== Sus scrofa NUP98 (Nuclear pore complex protein Nup98-Nup96) ==

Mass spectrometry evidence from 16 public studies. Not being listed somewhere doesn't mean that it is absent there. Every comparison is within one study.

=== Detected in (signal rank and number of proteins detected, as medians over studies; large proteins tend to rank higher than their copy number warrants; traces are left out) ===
  granulosa cells; no. 530 of 3700 (2 studies, 500 to 560)
  peripheral blood mononuclear cells; no. 700 of 2800 (1 study)
  pancreatic ductal organoids; no. 1400 of 8300 (1 study)
  endometrium; no. 1200 of 5100 (1 study)
  anterior pituitary cells; no. 1700 of 6400 (1 study)
  airway leukocytes; no. 1300 of 2400 (1 study)
  pancreas; no. 2100 of 6500 (2 studies, 1600 to 2600)
  distal colon; no. 1600 of 3200 (1 study)
  right ventricle; no. 2000 of 5000 (1 study)
  left atrium; no. 2100 of 5200 (1 study)
  lung; no. 2000 of 4200 (2 studies, 1300 to 2600)
  left ventricle; no. 2200 of 5000 (1 study)
  right atrium; no. 2200 of 5200 (1 study)
  liver; no. 2600 of 5600 (1 study)
  lung; no. 2400 of 4600 (1 study)
  cecum; no. 2300 of 3500 (1 study)
  longissimus dorsi muscle; no. 2900 of 5100 (1 study)
  duodenum; no. 2400 of 3500 (1 study)
  pituitary gland; no. 4100 of 6400 (1 study)

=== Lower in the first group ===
  6 months vs 0 months old, large-body Lijiang pigs — longissimus dorsi muscle of large-body Lijiang pigs — 1.5-fold (n=3)